# Os06g0133900 (3-phosphoshikimate 1-carboxyvinyltransferase), Oryza sativa

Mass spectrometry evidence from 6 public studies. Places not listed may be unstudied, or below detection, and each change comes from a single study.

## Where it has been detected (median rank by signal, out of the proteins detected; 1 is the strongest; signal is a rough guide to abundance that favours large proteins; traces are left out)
  leaf [rank 1300 of 7700 (4 studies, 760 to 1500)]
  seedling [rank 960 of 4200 (1 study)]
  shoot [rank 1000 of 4300 (1 study)]
  shoot (Oryza sativa with Rhizoctonia solani) [rank 1100 of 4300 (1 study)]
  seed [rank 2200 of 6000 (1 study)]

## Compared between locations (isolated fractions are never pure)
  seed vs leaf — Oryza sativa — 2.5-fold lower (n=3)